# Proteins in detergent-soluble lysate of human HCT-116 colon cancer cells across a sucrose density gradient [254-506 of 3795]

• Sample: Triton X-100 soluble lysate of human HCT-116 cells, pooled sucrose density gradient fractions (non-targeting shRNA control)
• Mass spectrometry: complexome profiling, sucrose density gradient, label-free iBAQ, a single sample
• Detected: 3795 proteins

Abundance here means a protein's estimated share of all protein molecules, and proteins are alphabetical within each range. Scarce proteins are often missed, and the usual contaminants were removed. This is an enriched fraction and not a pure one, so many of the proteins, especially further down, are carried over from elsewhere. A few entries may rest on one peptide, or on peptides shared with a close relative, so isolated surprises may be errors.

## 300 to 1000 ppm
• ABCD3, ATP-binding cassette sub-family D member 3; usual location: peroxisome
• ABHD10, Palmitoyl-protein thioesterase ABHD10, mitochondrial; usual location: mitochondrion
• ABHD14B, Putative protein-lysine deacylase ABHD14B; usual location: cytoplasm and nucleus
• ACADVL, Very long-chain specific acyl-CoA dehydrogenase, mitochondrial; usual location: mitochondrion
• ACSL3, Fatty acid CoA ligase Acsl3; usual location: mitochondrion and peroxisome
• ACSL5, Long-chain-fatty-acid--CoA ligase 5; usual location: mitochondrion and endoplasmic reticulum
• AHSA1, Activator of 90 kDa heat shock protein ATPase homolog 1; usual location: cytoplasm and cytosol
• AKAP12, A-kinase anchor protein 12; usual location: cytoplasm and cell cortex
• ANP32A, Acidic leucine-rich nuclear phosphoprotein 32 family member A
• ANXA1, Annexin A1; usual location: nucleus and cytoplasm
• ATP5ME, ATP synthase F(0) complex subunit e, mitochondrial; usual location: mitochondrion
• ATP6AP1, V-type proton ATPase subunit S1; usual location: endoplasmic reticulum and cytoplasmic vesicle
• ATP6V0A1, V-type proton ATPase 116 kDa subunit a 1; usual location: cytoplasmic vesicle and clathrin-coated vesicle membrane
• ATP6V0C, V-type proton ATPase 16 kDa proteolipid subunit c; usual location: cytoplasmic vesicle and clathrin-coated vesicle membrane
• ATP6V1A, V-type proton ATPase catalytic subunit A; usual location: cytoplasm and cytosol
• BANF1, Barrier-to-autointegration factor; usual location: nucleus and chromosome
• BAX, Apoptosis regulator BAX; usual location: mitochondrion and cytoplasm
• BOLA2, BolA-like protein 2; usual location: cytoplasm and nucleus
• BTF3, Transcription factor BTF3; usual location: cytoplasm and nucleus
• C1QBP, Complement component 1 Q subcomponent-binding protein, mitochondrial; usual location: mitochondrion and nucleus
• CAPG, Macrophage-capping protein; usual location: nucleus and cytoplasm
• CAPNS1, Calpain small subunit 1; usual location: cytoplasm and cell membrane
• CARHSP1, Calcium-regulated heat-stable protein 1; usual location: cytoplasm and p-body
• CD47, Leukocyte surface antigen CD47; usual location: cell membrane
• CDK1, Cyclin-dependent kinase 1; usual location: nucleus and cytoplasm
• CERS2, Ceramide synthase 2
• CHCHD2, Coiled-coil-helix-coiled-coil-helix domain-containing protein 2; usual location: nucleus and mitochondrion
• CLPTM1, Putative lipid scramblase CLPTM1; usual location: membrane
• COTL1, Coactosin-like protein; usual location: cytoplasm and cytoskeleton
• COX4I1, Cytochrome c oxidase subunit 4 isoform 1, mitochondrial; usual location: mitochondrion
• COX5A, Cytochrome c oxidase subunit 5A, mitochondrial; usual location: mitochondrion
• COX5B, Cytochrome c oxidase subunit 5B, mitochondrial; usual location: mitochondrion
• COX7A2L, Cytochrome c oxidase subunit 7A2-like, mitochondrial; usual location: mitochondrion
• CS, Citrate synthase
• CSTB, Cystatin-B; usual location: cytoplasm and nucleus
• CYB5A, Cytochrome b5; usual location: endoplasmic reticulum and microsome membrane
• CYCS, Cytochrome c
• DBI, Acyl-CoA-binding protein; usual location: endoplasmic reticulum and Golgi
• DCXR, L-xylulose reductase; usual location: membrane
• DDX39B, Spliceosome RNA helicase DDX39B; usual location: nucleus and cytoplasm
• DHCR7, 7-dehydrocholesterol reductase; usual location: endoplasmic reticulum
• DNAJB1, DnaJ homolog subfamily B member 1; usual location: cytoplasm and nucleus
• DPM3, Dolichol-phosphate mannosyltransferase subunit 3; usual location: endoplasmic reticulum
• DYNLL1, Dynein light chain 1, cytoplasmic; usual location: cytoplasm and cytoskeleton
• EBF2, Transcription factor COE2
• ECPAS, Proteasome adapter and scaffold protein ECM29; usual location: endoplasmic reticulum and endosome
• EIF4E, Eukaryotic translation initiation factor 4E; usual location: cytoplasm and p-body
• EIF4H, Eukaryotic translation initiation factor 4H; usual location: cytoplasm and perinuclear region
• EIF6, Eukaryotic translation initiation factor 6; usual location: cytoplasm and nucleus
• ELOB, Elongin-B; usual location: nucleus
• EMD, Emerin; usual location: nucleus
• ENDOD1, Endonuclease domain-containing 1 protein; usual location: secreted
• EREG, Proepiregulin; usual location: secreted and extracellular space
• ERGIC1, Endoplasmic reticulum-Golgi intermediate compartment protein 1; usual location: endoplasmic reticulum and Golgi
• ESD, S-formylglutathione hydrolase; usual location: cytoplasm and cytoplasmic vesicle
• ETFA, Electron transfer flavoprotein subunit alpha, mitochondrial; usual location: mitochondrion
• ETFB, Electron transfer flavoprotein subunit beta; usual location: mitochondrion
• F11R, Junctional adhesion molecule A
• FKBP2, Peptidyl-prolyl cis-trans isomerase FKBP2; usual location: endoplasmic reticulum
• FKBP4, Peptidyl-prolyl cis-trans isomerase FKBP4; usual location: cytoplasm and cytosol
• GET3, ATPase GET3; usual location: cytoplasm and endoplasmic reticulum
• GLO1, Lactoylglutathione lyase
• GNAI1, Guanine nucleotide-binding protein G(i) subunit alpha-1; usual location: nucleus and cytoplasm
• GPI, Glucose-6-phosphate isomerase
• GRHPR, Glyoxylate reductase/hydroxypyruvate reductase
• GSTO1, Glutathione S-transferase omega-1; usual location: cytoplasm and cytosol
• H2AZ2, Histone H2A.V; usual location: nucleus and chromosome
• H2BC26, Histone H2B type 3-B; usual location: nucleus and chromosome
• H3F3B, Histone H3
• HACD3, Very-long-chain (3R)-3-hydroxyacyl-CoA dehydratase 3; usual location: endoplasmic reticulum
• HDGF, Hepatoma-derived growth factor; usual location: nucleus and cytoplasm
• HEBP1, Heme-binding protein 1; usual location: cytoplasm
• HIST1H3D, Histone H2A
• HLA-A, HLA class I histocompatibility antigen, A alpha chain; usual location: cell membrane and endoplasmic reticulum
• HM13, Signal peptide peptidase; usual location: endoplasmic reticulum and membrane
• HNRNPA2B1, Heterogeneous nuclear ribonucleoproteins A2/B1; usual location: nucleus and nucleoplasm
• HNRNPD, Heterogeneous nuclear ribonucleoprotein D0
• HNRNPF, Heterogeneous nuclear ribonucleoprotein F; usual location: nucleus and nucleoplasm
• HRAS, GTPase HRas; usual location: cell membrane and Golgi
• HSD17B11, Estradiol 17-beta-dehydrogenase 11; usual location: endoplasmic reticulum and lipid droplet
• HSPA9, Stress-70 protein, mitochondrial; usual location: mitochondrion and nucleus
• HTATIP2, Protein HTATIP2; usual location: cytoplasm
• IER3IP1, Immediate early response 3-interacting protein 1
• IPO5, Importin-5; usual location: cytoplasm and nucleus
• ISG15, Ubiquitin-like protein ISG15; usual location: cytoplasm and secreted
• ITGA6, Integrin alpha-6; usual location: cell membrane
• ITGB4, Integrin beta-4; usual location: cell membrane and cell junction
• ITPA, Inosine triphosphate pyrophosphatase; usual location: cytoplasm
• KHSRP, Far upstream element-binding protein 2; usual location: nucleus and cytoplasm
• KIAA0040, Uncharacterized protein KIAA0040; usual location: membrane
• KPNB1, Importin subunit beta-1; usual location: cytoplasm and nucleus
• KRTCAP2, Dolichyl-diphosphooligosaccharide--protein glycosyltransferase subunit KCP2; usual location: endoplasmic reticulum
• LAMP1, Lysosome-associated membrane glycoprotein 1; usual location: lysosome and endosome membrane
• LBR, Delta(14)-sterol reductase LBR; usual location: nucleus and endoplasmic reticulum
• LMNA, Prelamin-A/C; usual location: nucleus and nucleoplasm
• LSM7, U6 snRNA-associated Sm-like protein LSm7; usual location: nucleus
• LSR, Lipolysis-stimulated lipoprotein receptor
• MAL2, Protein MAL2; usual location: cell membrane and apical cell membrane
• MAT2A, S-adenosylmethionine synthase isoform type-2
• MBOAT7, Membrane-bound acylglycerophosphatidylinositol O-acyltransferase MBOAT7; usual location: endoplasmic reticulum
• MINOS1, MICOS complex subunit MIC10
• MTAP, S-methyl-5-thioadenosine phosphorylase
• MYADM, Myeloid-associated differentiation marker; usual location: membrane
• MYH10, Myosin-10; usual location: cell projection and lamellipodium
• NDUFA11, NADH dehydrogenase [ubiquinone] 1 alpha subcomplex subunit 11; usual location: mitochondrion
• NDUFA2, NADH dehydrogenase [ubiquinone] 1 alpha subcomplex subunit 2; usual location: mitochondrion
• NDUFA3, NADH dehydrogenase (Ubiquinone) 1 alpha subcomplex, 3, 9kDa, isoform CRA_e
• NDUFA7, NADH dehydrogenase [ubiquinone] 1 alpha subcomplex subunit 7; usual location: mitochondrion
• NDUFB3, NADH dehydrogenase [ubiquinone] 1 beta subcomplex subunit 3; usual location: mitochondrion
• NDUFB5, NADH dehydrogenase [ubiquinone] 1 beta subcomplex subunit 5, mitochondrial; usual location: mitochondrion
• NDUFS6, NADH dehydrogenase [ubiquinone] iron-sulfur protein 6, mitochondrial; usual location: mitochondrion
• NME1, Nucleoside diphosphate kinase A; usual location: cytoplasm and nucleus
• NT5E, 5'-nucleotidase; usual location: cell membrane
• P4HB, Protein disulfide-isomerase; usual location: endoplasmic reticulum and melanosome
• PAFAH1B3, Platelet-activating factor acetylhydrolase IB subunit alpha1; usual location: cytoplasm
• PDCD6, Programmed cell death protein 6; usual location: endoplasmic reticulum and cytoplasmic vesicle
• PDIA3, Protein disulfide-isomerase A3; usual location: endoplasmic reticulum and melanosome
• PDIA6, Protein disulfide-isomerase A6; usual location: endoplasmic reticulum and cell membrane
• PGD, 6-phosphogluconate dehydrogenase, decarboxylating; usual location: cytoplasm
• PGRMC2, Membrane-associated progesterone receptor component 2; usual location: membrane and nucleus
• PPA1, Inorganic pyrophosphatase; usual location: cytoplasm
• PROCR, Endothelial protein C receptor; usual location: membrane
• PSAT1, Phosphoserine aminotransferase
• PSMA5, Proteasome subunit alpha type-5; usual location: cytoplasm and nucleus
• PSMD8, 26S proteasome non-ATPase regulatory subunit 8
• PTRH2, Peptidyl-tRNA hydrolase 2, mitochondrial
• RAB14, Ras-related protein Rab-14; usual location: recycling endosome and early endosome membrane
• RAB18, Ras-related protein Rab-18; usual location: endoplasmic reticulum and Golgi
• RAB21, Ras-related protein Rab-21; usual location: endoplasmic reticulum and Golgi
• RAC2, Ras-related C3 botulinum toxin substrate 2; usual location: cytoplasm
• RANBP1, Ran-specific GTPase-activating protein
• RBBP4, Histone-binding protein RBBP4; usual location: nucleus and chromosome
• RBP1, Retinol-binding protein 1; usual location: cytoplasm and lipid droplet
• RHOA, Transforming protein RhoA; usual location: cell membrane and cytoplasm
• RPL22, Large ribosomal subunit protein eL22; usual location: cytoplasm
• RPL22L1, 60S ribosomal protein L22-like 1
• RPL23, Large ribosomal subunit protein uL14; usual location: cytoplasm
• RPS16, Small ribosomal subunit protein uS9; usual location: cytoplasm and nucleus
• RPS18, Small ribosomal subunit protein uS13; usual location: cytoplasm
• RPS19, Small ribosomal subunit protein eS19; usual location: cytoplasm and nucleus
• RPS29, Small ribosomal subunit protein uS14; usual location: cytoplasm and cytosol
• RRAS, Ras-related protein R-Ras; usual location: cell membrane
• S100A10, Protein S100-A10
• S100A14, Protein S100-A14; usual location: cytoplasm
• S100A16, Protein S100-A16; usual location: nucleus and nucleolus
• S100A4, Protein S100-A4; usual location: secreted and nucleus
• SAR1A, Small COPII coat GTPase SAR1A; usual location: endoplasmic reticulum and Golgi
• SCAMP1, Secretory carrier-associated membrane protein 1; usual location: Golgi and recycling endosome membrane
• SCAMP4, Secretory carrier-associated membrane protein 4; usual location: membrane
• SCP2, Sterol carrier protein 2; usual location: peroxisome and cytoplasm
• SDHD, Succinate dehydrogenase [ubiquinone] cytochrome b small subunit, mitochondrial; usual location: mitochondrion
• SERPINH1, Serpin H1; usual location: endoplasmic reticulum
• SH3BGRL3, SH3 domain-binding glutamic acid-rich-like protein 3; usual location: cytoplasm and cytosol
• SHMT2, Serine hydroxymethyltransferase, mitochondrial; usual location: mitochondrion and cytoplasm
• SIGMAR1, Sigma non-opioid intracellular receptor 1; usual location: nucleus and cytoplasmic vesicle
• SLC12A2, Solute carrier family 12 member 2; usual location: basolateral cell membrane
• SLC1A5, Neutral amino acid transporter B(0); usual location: cell membrane and melanosome
• SLC25A1, Tricarboxylate transport protein, mitochondrial; usual location: mitochondrion
• SLC25A11, Mitochondrial 2-oxoglutarate/malate carrier protein; usual location: mitochondrion
• SLC35A4, SLC35A4 upstream open reading frame protein; usual location: mitochondrion
• SMIM1, Small integral membrane protein 1
• SNRPE, Small nuclear ribonucleoprotein E; usual location: cytoplasm and cytosol
• SNRPG, SNRPG protein
• SPCS2, Signal peptidase complex subunit 2
• SPRY4, Protein sprouty homolog 4
• SSR1, Translocon-associated protein subunit alpha; usual location: endoplasmic reticulum
• ST13, Hsc70-interacting protein; usual location: cytoplasm
• STT3A, Dolichyl-diphosphooligosaccharide--protein glycosyltransferase subunit STT3A; usual location: endoplasmic reticulum
• SUGT1, Protein SGT1 homolog; usual location: cytoplasm and nucleus
• SURF4, Surfeit 4
• SYPL1, Synaptophysin-like protein 1
• TALDO1, Transaldolase
• TARDBP, TAR DNA-binding protein 43; usual location: nucleus and cytoplasm
• TIMM44, Mitochondrial import inner membrane translocase subunit TIM44; usual location: mitochondrion
• TIMM50, Mitochondrial import inner membrane translocase subunit TIM50; usual location: mitochondrion and nucleus
• TKT, Transketolase
• TM9SF2, Transmembrane 9 superfamily member 2; usual location: endosome membrane and Golgi
• TM9SF4, Transmembrane 9 superfamily member
• TMBIM1, Protein lifeguard 3
• TMED4, Transmembrane emp24 domain-containing protein 4; usual location: endoplasmic reticulum
• TMEM123, Porimin
• TMEM14C, Transmembrane protein 14C; usual location: mitochondrion
• TMEM230, Transmembrane protein 230; usual location: membrane and Golgi
• TMEM50B, Transmembrane protein 50B
• TMUB1, Transmembrane and ubiquitin-like domain-containing protein 1
• TOMM20, Mitochondrial import receptor subunit TOM20 homolog; usual location: mitochondrion
• TOMM40, Mitochondrial import receptor subunit TOM40 homolog; usual location: mitochondrion
• TRAP1, Heat shock protein 75 kDa, mitochondrial; usual location: mitochondrion
• TRIM28, Transcription intermediary factor 1-beta; usual location: nucleus
• TRIM4, E3 ubiquitin-protein ligase TRIM4; usual location: cytoplasm
• TUBA1C, Tubulin alpha chain
• TXNL1, Thioredoxin-like protein 1; usual location: cytoplasm and nucleus
• UBA1, Ubiquitin-like modifier-activating enzyme 1; usual location: cytoplasm and mitochondrion
• UBE2D3, Ubiquitin-conjugating enzyme E2 D3; usual location: cell membrane and endosome membrane
• UBE2L3, Ubiquitin-conjugating enzyme E2 L3; usual location: nucleus and cytoplasm
• UBE2M, NEDD8-conjugating enzyme Ubc12
• UQCC3, Ubiquinol-cytochrome-c reductase complex assembly factor 3; usual location: mitochondrion
• UQCRC1, Cytochrome b-c1 complex subunit 1, mitochondrial; usual location: mitochondrion
• UQCRFS1, Cytochrome b-c1 complex subunit Rieske, mitochondrial; usual location: mitochondrion
• VAMP7, Vesicle-associated membrane protein 7; usual location: cytoplasmic vesicle and secretory vesicle membrane
• VAMP8, Vesicle-associated membrane protein 8; usual location: lysosome and early endosome membrane
• VMA21, Vacuolar ATPase assembly integral membrane protein VMA21; usual location: endoplasmic reticulum and cytoplasmic vesicle
• VPS29, Vacuolar protein sorting-associated protein 29; usual location: cytoplasm and membrane
• ZMPSTE24, CAAX prenyl protease 1 homolog; usual location: endoplasmic reticulum and nucleus

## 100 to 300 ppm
• ACAT1, Acetyl-CoA acetyltransferase, mitochondrial; usual location: mitochondrion
• AGK, Acylglycerol kinase, mitochondrial; usual location: mitochondrion
• AHCY, Adenosylhomocysteinase; usual location: cytoplasm and melanosome
• ANXA5, Annexin A5
• ARL8B, ADP-ribosylation factor-like protein 8B; usual location: late endosome membrane and lysosome
• BET1, BET1 homolog
• BET1L, BET1-like protein
• CAPZB, Capping protein (Actin filament) muscle Z-line, beta, isoform CRA_a
• CD58, Lymphocyte function-associated antigen 3
• CHORDC1, Cysteine and histidine-rich domain-containing protein 1
• CISD1, CDGSH iron-sulfur domain-containing protein 1; usual location: mitochondrion
• CKAP4, Cytoskeleton-associated protein 4; usual location: endoplasmic reticulum and cell membrane
• COMT, Catechol O-methyltransferase; usual location: cytoplasm and cell membrane
• COX6B1, Cytochrome c oxidase subunit 6B1; usual location: mitochondrion
• DHFR, Dihydrofolate reductase; usual location: mitochondrion and cytoplasm
• EPHX1, Epoxide hydrolase 1; usual location: microsome membrane and endoplasmic reticulum
• FKBP3, Peptidyl-prolyl cis-trans isomerase FKBP3; usual location: nucleus
• GLIPR2, Golgi-associated plant pathogenesis-related protein 1; usual location: Golgi
• GRPEL1, GrpE protein homolog 1, mitochondrial; usual location: mitochondrion
• H4C1, Histone H4; usual location: nucleus and chromosome
• HNRNPH1, Heterogeneous nuclear ribonucleoprotein H
• ITGB1, Integrin beta-1; usual location: cell membrane and cell projection
• MGST1, Microsomal glutathione S-transferase 1; usual location: endoplasmic reticulum and mitochondrion
• MTHFD1, C-1-tetrahydrofolate synthase, cytoplasmic; usual location: cytoplasm
• NDUFA5, NADH dehydrogenase [ubiquinone] 1 alpha subcomplex subunit 5; usual location: mitochondrion
• NDUFS4, NADH dehydrogenase [ubiquinone] iron-sulfur protein 4, mitochondrial; usual location: mitochondrion
• PA2G4, Proliferation-associated protein 2G4; usual location: cytoplasm and nucleus
• PAICS, Bifunctional phosphoribosylaminoimidazole carboxylase/phosphoribosylaminoimidazole succinocarboxamide synthetase
• PET100, Protein PET100 homolog, mitochondrial
• PON2, Paraoxonase 2, isoform CRA_a
• PTBP1, Polypyrimidine tract binding protein 1, isoform CRA_b
• RAD23B, UV excision repair protein RAD23 homolog B; usual location: nucleus and cytoplasm
• RPA2, Replication protein A 32 kDa subunit; usual location: nucleus and pml body
• RPS5, 40S ribosomal protein S5
• SCD, Stearoyl-CoA desaturase; usual location: endoplasmic reticulum
• SEC61G, Protein transport protein Sec61 subunit gamma; usual location: endoplasmic reticulum
• SLC25A10, cDNA FLJ60124, highly similar to Mitochondrial dicarboxylate carrier
• SLC25A6, ADP/ATP translocase 3; usual location: mitochondrion and membrane
• SLC29A1, Equilibrative nucleoside transporter 1; usual location: basolateral cell membrane and apical cell membrane
• SRPRB, Signal recognition particle receptor subunit beta; usual location: endoplasmic reticulum
• STT3B, Dolichyl-diphosphooligosaccharide--protein glycosyltransferase subunit STT3B; usual location: endoplasmic reticulum
• SUPT4H1, Transcription elongation factor SPT4; usual location: nucleus
• TM9SF3, Transmembrane 9 superfamily member 3; usual location: membrane
• TMED2, Transmembrane emp24 domain-containing protein 2; usual location: cytoplasmic vesicle membrane and cytoplasmic vesicle
• TRIP13, Pachytene checkpoint protein 2 homolog
• TUBB6, Tubulin beta-6 chain; usual location: cytoplasm and cytoskeleton
• TXNDC5, Thioredoxin domain-containing protein 5; usual location: endoplasmic reticulum
• UBE2I, SUMO-conjugating enzyme UBC9; usual location: nucleus and cytoplasm
• UBE2V2, Ubiquitin-conjugating enzyme E2 variant 2